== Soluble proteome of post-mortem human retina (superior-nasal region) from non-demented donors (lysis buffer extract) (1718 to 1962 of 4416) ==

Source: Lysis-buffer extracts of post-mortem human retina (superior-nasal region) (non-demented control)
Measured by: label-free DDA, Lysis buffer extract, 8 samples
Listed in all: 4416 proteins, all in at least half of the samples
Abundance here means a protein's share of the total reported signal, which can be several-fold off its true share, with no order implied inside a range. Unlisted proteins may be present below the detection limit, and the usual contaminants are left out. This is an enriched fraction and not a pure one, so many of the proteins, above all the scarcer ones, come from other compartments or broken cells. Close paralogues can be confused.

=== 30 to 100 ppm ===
ACE [known location: cell membrane and cytoplasm]
ACSL6 [known location: mitochondrion and peroxisome]
BOLA3 [known location: mitochondrion]
CAMKV [known location: cell membrane and cytoplasmic vesicle membrane]
COX6A1 [known location: mitochondrion]
COX7C [known location: mitochondrion]
CYB5R2
DENR [known location: cytoplasm]
DYNC1I1 [known location: cytoplasm and chromosome]
ITGB8 [known location: cell membrane]
MPZ [known location: cell membrane and myelin membrane]
NRDC [known location: mitochondrion and cell projection]
NUDT3 [known location: cytoplasm and nucleus]
PSMC4 [known location: cytoplasm and nucleus]
RUVBL2 [known location: nucleus and nucleoplasm]
SLC44A1 [known location: cell membrane and mitochondrion]
SNRNP70 [known location: nucleus and nucleoplasm]
TECR [known location: endoplasmic reticulum]
TES [known location: cytoplasm and cell junction]

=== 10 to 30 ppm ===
ACOT8 [known location: peroxisome]
ACTL6A [known location: nucleus]
ADI1 [known location: cytoplasm and nucleus]
AK3 [known location: mitochondrion]
AKAP1 [known location: mitochondrion]
AMACR [known location: peroxisome and mitochondrion]
AMDHD2
AP3B2 [known location: cytoplasmic vesicle and clathrin-coated vesicle membrane]
APIP [known location: cytoplasm]
APOC2 [known location: secreted]
ARCN1 [known location: cytoplasm and Golgi]
ARHGDIB [known location: cytoplasm and cytosol]
ARPC4 [known location: cytoplasm and cytoskeleton]
ASPH [known location: endoplasmic reticulum and sarcoplasmic reticulum membrane]
ATP5MF [known location: mitochondrion]
ATP6V0D1 [known location: membrane and lysosome]
ATP6V1H [known location: cytoplasmic vesicle and clathrin-coated vesicle membrane]
BACC1 [known location: nucleus]
BAIAP2 [known location: cytoplasm and membrane]
BCLAF1 [known location: cytoplasm and nucleus]
BRK1 [known location: cytoplasm and cytoskeleton]
CAB39 [known location: cytoplasm]
CAPG [known location: nucleus and cytoplasm]
CAPN2 [known location: cytoplasm and cell membrane]
CCAR2 [known location: nucleus and cytoplasm]
CD163 [known location: secreted and cell membrane]
CDIPT [known location: endoplasmic reticulum and cell membrane]
CFH [known location: secreted]
CHCHD2 [known location: nucleus and mitochondrion]
CIAPIN1 [known location: cytoplasm and nucleus]
CKMT2 [known location: mitochondrion]
CLPTM1 [known location: membrane]
CNGA1 [known location: cell membrane]
CNPY3 [known location: endoplasmic reticulum]
CNTN4 [known location: cell membrane and secreted]
COL1A1 [known location: secreted and extracellular space]
COL9A2 [known location: secreted and extracellular space]
COPS8 [known location: cytoplasm and nucleus]
COX7A2 [known location: mitochondrion]
CPLX1 [known location: cytoplasm and cytosol]
CPSF6 [known location: nucleus and nucleoplasm]
CPT1A [known location: mitochondrion]
CRP [known location: secreted]
CRYBA2
CRYBB3
CRYZL1 [known location: early endosome]
DCTD
DDX3X [known location: cell membrane and nucleus]
DEK [known location: nucleus]
DHODH [known location: mitochondrion]
DHRS11 [known location: secreted]
DNM1L [known location: cytoplasm and cytosol]
DSP [known location: cell junction and desmosome]
DYNLRB1 [known location: cytoplasm and cytoskeleton]
EIF3J [known location: cytoplasm]
EIPR1 [known location: Golgi]
EML1 [known location: cytoplasm and perinuclear region]
ENAH [known location: cytoplasm and cytoskeleton]
ERMP1 [known location: endoplasmic reticulum]
ETFDH [known location: mitochondrion]
FAHD2A [known location: mitochondrion]
FAM120A [known location: cytoplasm and cell membrane]
FAM177A1
FAM3C [known location: secreted and cytoplasmic vesicle]
FAM98B [known location: nucleus and cytoplasm]
FBXO22 [known location: cytoplasm and nucleus]
FLOT1 [known location: cell membrane and endosome]
FNTA
FTO [known location: nucleus and cytoplasm]
G3BP2 [known location: cytoplasm and stress granule]
GAD2 [known location: cytoplasm and cytosol]
GET3 [known location: cytoplasm and endoplasmic reticulum]
GLRX3 [known location: cytoplasm and cytosol]
GRIA3 [known location: cell membrane and postsynaptic cell membrane]
HAAO [known location: cytoplasm and cytosol]
HACD3 [known location: endoplasmic reticulum]
HCN1 [known location: cell membrane]
HDAC6 [known location: cytoplasm and cytoskeleton]
HEBP1 [known location: cytoplasm]
HMGB3 [known location: nucleus and chromosome]
HMOX2 [known location: microsome membrane and endoplasmic reticulum]
HPCAL1 [known location: membrane]
HSD17B12 [known location: endoplasmic reticulum]
HSD17B2 [known location: endoplasmic reticulum]
HSDL2 [known location: peroxisome and mitochondrion]
HYI
ITGB2 [known location: cell membrane and membrane raft]
ITIH1 [known location: secreted]
ITIH2 [known location: secreted]
JMJD7 [known location: nucleus and cytoplasm]
KAZN [known location: cytoplasm and cytoskeleton]
KCTD12 [known location: presynaptic cell membrane and postsynaptic cell membrane]
KYAT1 [known location: cytoplasm and cytosol]
L2HGDH [known location: mitochondrion]
LANCL2 [known location: nucleus and cytoplasm]
LIMA1 [known location: cytoplasm and cell junction]
LRRC47
LRRC7 [known location: cytoplasm and postsynaptic density]
M6PR [known location: lysosome]
MAGOH [known location: nucleus and cytoplasm]
MAP1LC3B [known location: cytoplasmic vesicle and autophagosome membrane]
MAP7 [known location: cytoplasm and perinuclear region]
MARK1 [known location: cell membrane and cytoplasm]
MIX23
MPC2 [known location: mitochondrion]
MT1E
MTARC2 [known location: mitochondrion and peroxisome]
MXRA7 [known location: membrane]
MYH11 [known location: melanosome]
MYL6B
NARS1 [known location: cytoplasm]
NARS2 [known location: mitochondrion]
NDUFA2 [known location: mitochondrion]
NDUFA4 [known location: mitochondrion]
NDUFA7 [known location: mitochondrion]
NDUFAF2 [known location: mitochondrion]
NDUFAF4 [known location: mitochondrion and membrane]
NDUFB5 [known location: mitochondrion]
NDUFB9 [known location: mitochondrion]
NDUFS4 [known location: mitochondrion]
NEGR1 [known location: cell membrane]
NHERF2 [known location: endomembrane system and nucleus]
NIPAL3 [known location: membrane]
NME2 [known location: cytoplasm and cell projection]
NRXN3 [known location: presynaptic cell membrane]
NUDT14 [known location: cytoplasm]
OPTN [known location: cytoplasm and perinuclear region]
OTUB1 [known location: cytoplasm]
PAWR [known location: cytoplasm and nucleus]
PCK2 [known location: mitochondrion]
PCP4L1
PCSK1N [known location: secreted and Golgi]
PCYOX1L [known location: secreted]
PCYT2
PDCD6 [known location: endoplasmic reticulum and cytoplasmic vesicle]
PDHX [known location: mitochondrion]
PECAM1 [known location: cell membrane and membrane raft]
PFDN4 [known location: nucleus and cytoplasm]
PGM2L1 [known location: cytoplasm and cytosol]
PIGK [known location: endoplasmic reticulum]
PLPBP
PLXNA4 [known location: cell membrane]
PMPCB [known location: mitochondrion]
PPP1R12C [known location: cytoplasm and cytoskeleton]
PPP2R2A
PRKAR2B [known location: cytoplasm and cell membrane]
PSME2
PSME4 [known location: cytoplasm and cytosol]
PTBP1 [known location: nucleus]
PTTG1IP [known location: membrane and cytoplasm]
QARS1 [known location: cytoplasm and cytosol]
RAB21 [known location: endoplasmic reticulum and Golgi]
RAB2A [known location: endoplasmic reticulum and melanosome]
RAB5C [known location: cell membrane and early endosome membrane]
RALBP1 [known location: cell membrane and cytoplasm]
RBM12 [known location: nucleus]
RBP4 [known location: secreted]
RENBP
RHOA [known location: cell membrane and cytoplasm]
RPA2 [known location: nucleus and pml body]
RPL17 [known location: cytoplasm]
RPL29 [known location: cytoplasm]
RPL9 [known location: cytoplasm]
RPS13 [known location: cytoplasm and nucleus]
RPS26 [known location: cytoplasm and cytosol]
RPS6 [known location: cytoplasm and nucleus]
S100A11 [known location: cytoplasm and nucleus]
SAA4 [known location: secreted]
SAFB [known location: nucleus]
SCRN3
SEC31A [known location: cytoplasm and cytoplasmic vesicle]
SELENOT [known location: endoplasmic reticulum]
SERPINF2 [known location: secreted]
SGIP1 [known location: membrane and clathrin-coated pit]
SGTB
SH3GLB2 [known location: cytoplasm]
SLC12A2 [known location: basolateral cell membrane]
SLC25A13 [known location: mitochondrion]
SLC25A24 [known location: mitochondrion]
SLC7A14 [known location: lysosome]
SMAP
SNRPA [known location: nucleus]
SNRPD1 [known location: cytoplasm and cytosol]
SNTB1 [known location: cell membrane and sarcolemma]
SNW1 [known location: nucleus]
SOD3 [known location: secreted and extracellular space]
SRSF2 [known location: nucleus and nucleoplasm]
STAU1 [known location: cytoplasm and rough endoplasmic reticulum]
STMN3 [known location: Golgi and cell projection]
STRN [known location: cytoplasm and membrane]
STXBP3 [known location: cytoplasm and cytosol]
SUB1 [known location: nucleus]
SUCLA2 [known location: mitochondrion]
SUMO1 [known location: nucleus and cytoplasm]
SV2B [known location: cytoplasmic vesicle and secretory vesicle]
SYNPO [known location: cytoplasm and cytoskeleton]
TATDN1 [known location: nucleus]
TBL1XR1 [known location: nucleus]
TCEAL4 [known location: nucleus]
TCEAL5 [known location: nucleus]
TIMM10B [known location: mitochondrion]
TIPRL [known location: cytoplasm]
TMED4 [known location: endoplasmic reticulum]
TMF1 [known location: cytoplasm and nucleus]
TMLHE [known location: mitochondrion]
TNKS1BP1 [known location: nucleus and cytoplasm]
TOR1AIP1 [known location: nucleus]
TRAPPC3 [known location: Golgi and endoplasmic reticulum]
TSR2
UBE2K [known location: cytoplasm]
UBQLN2 [known location: cytoplasm and nucleus]
UFL1 [known location: endoplasmic reticulum and cytoplasm]
UFM1 [known location: nucleus and cytoplasm]
UGDH
VAMP2 [known location: cytoplasmic vesicle and secretory vesicle]
VBP1 [known location: cytoplasm and nucleus]
VGF [known location: secreted and cytoplasmic vesicle]
VPS26B [known location: cytoplasm and membrane]
VPS28 [known location: cell membrane and late endosome membrane]
WASF1 [known location: cytoplasm and cytoskeleton]
WDR17
WDR54 [known location: vesicle and cytoplasm]
WNK1 [known location: cytoplasm and nucleus]
XYLB
YLPM1 [known location: nucleus]
ZC2HC1A